== Schizosaccharomyces pombe nrs1 (Probable asparagine--tRNA ligase, cytoplasmic) [O94567] ==

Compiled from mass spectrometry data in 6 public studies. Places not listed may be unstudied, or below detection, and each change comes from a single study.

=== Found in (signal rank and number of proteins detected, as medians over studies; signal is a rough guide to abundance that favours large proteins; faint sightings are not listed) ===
- cultured cells [#170 of 1800 (4 studies, 82 to 230)]

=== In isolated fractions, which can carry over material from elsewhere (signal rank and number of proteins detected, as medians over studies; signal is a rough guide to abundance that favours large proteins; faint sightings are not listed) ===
- cultured cells, culture medium [#520 of 2800 (1 study)]

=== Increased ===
- culture medium of Schizosaccharomyces pombe cells grown in defined synthetic medium for 12 h | phosphate starvation for 12 h vs phosphate-replete medium | 1.9× (n=3)

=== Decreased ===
- Schizosaccharomyces pombe whole-cell lysates | phosphate-free medium for 8 h vs before starvation | 1.5×
- Schizosaccharomyces pombe whole-cell lysates | phosphate-free medium for 12 h vs before starvation | 1.7×
- Schizosaccharomyces pombe whole-cell lysates | phosphate-free medium for 24 h vs before starvation | 2.2×